# C3a anaphylatoxin chemotactic receptor (C3ar1) in Mus musculus

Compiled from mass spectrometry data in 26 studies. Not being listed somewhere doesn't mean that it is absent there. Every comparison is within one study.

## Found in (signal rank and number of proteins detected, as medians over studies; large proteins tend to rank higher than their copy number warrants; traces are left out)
J774A.1 cells | no. 1400 of 5900 (1 study)
bone marrow-derived macrophages | no. 1500 of 6200 (7 studies, 1100 to 3500)
spinal cord macrophages | no. 3400 of 8400 (1 study)
microglia | no. 3300 of 7400 (3 studies, 2400 to 6100)
preosteoclasts | no. 3200 of 5600 (1 study)
visceral adipose tissue | no. 4200 of 8700 (1 study)
cultured microglia | no. 3800 of 7000 (1 study)
subcutaneous adipose tissue | no. 4600 of 8700 (1 study)
IMG microglial cells | no. 4800 of 7700 (2 studies, 4400 to 5200)
peritoneal macrophages | no. 4700 of 6800 (1 study)

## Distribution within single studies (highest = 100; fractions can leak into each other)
cultured microglia 100, microglia 46, BV-2 cells 8

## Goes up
membrane fraction of bone marrow cells from INR leukemic mice co-cultured with bone marrow endothelial cells | Compound 27 Elovl1 inhibitor (7 days) vs vehicle | 3-fold (n=3)
immortalized adult-derived mouse microglial (IMG) cells | interleukin-4 (24 h) vs untreated, in wild type cells | 1.6-fold (n=3)
immortalized adult-derived mouse microglial (IMG) cells | interleukin-4 (24 h) vs untreated, in Kdm5b knockout cells | 1.9-fold (n=3)
lung tissue of mice | bleomycin-induced fibrosis at day 28 vs healthy day 0 | 2.8-fold (n=4)
macrophages differentiated in culture from mouse Hoxb8 progenitors with M-CSF | LPS (100 ng/ml, 24 h) vs untrained | 1.7-fold (n=4)
macrophages differentiated in culture from mouse Hoxb8 progenitors with M-CSF | poly(I:C) (10 µg/ml, 24 h) vs untrained | 1.7-fold (n=4)
acutely isolated (CD11b MACS) microglia from mice | Cln3Δex7/8 homozygous vs control, at 12 months of age | 1.6-fold (n=4)
MutuDC dendritic cell line from mouse | CpG vs mock | quantified only in CpG (n=3)
mouse RAW264.7 macrophage cell line | IL-4 (48 h) vs untreated | quantified only in M2 IL-4 (n=3, technical repeats)
RAW264.7-Dox-Cas9 mouse macrophage cells with Cas9 induced by doxycycline | LPS vs untreated, in ROSA control knockout cells | 5.4-fold (n=3)
sciatic nerve tissue of adult mice | low-pain neuromas vs uninjured intact nerves | 1.4-fold (n=6)
sciatic nerve tissue of adult mice | high-pain neuromas vs uninjured intact nerves | 1.4-fold (n=6)
back skin of adult mice | imiquimod with vehicle gel vs vehicle gel only | quantified only in IMQ + vehicle (n=6)

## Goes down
J774.2 mouse macrophage cells | Mycobacterium tuberculosis infection (MOI 5, 24 h) vs uninfected | 1.6-fold (n=3)
RAW264.7-Dox-Cas9 mouse macrophage cells with Cas9 induced by doxycycline | Psmb7 knockout vs ROSA control knockout, both stimulated with LPS | 2.2-fold (n=3)